Title: Bos taurus LOC508073 (MAGE domain-containing protein)

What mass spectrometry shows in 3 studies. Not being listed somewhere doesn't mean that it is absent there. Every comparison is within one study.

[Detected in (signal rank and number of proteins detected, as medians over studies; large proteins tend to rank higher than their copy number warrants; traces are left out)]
  oocytes — no. 200 of 840 (1 study)
  8-12 cell embryo — no. 500 of 1600 (1 study)
  4-6 cell embryo — no. 550 of 1600 (1 study)
  embryo — no. 580 of 1700 (1 study)
  blastocyst — no. 1400 of 2000 (1 study)

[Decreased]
  pools of 4 in vivo-developed embryos from Holstein donor cows; blastocyst vs 8-12 cell stage: quantified only in 8-12 cell (n=4)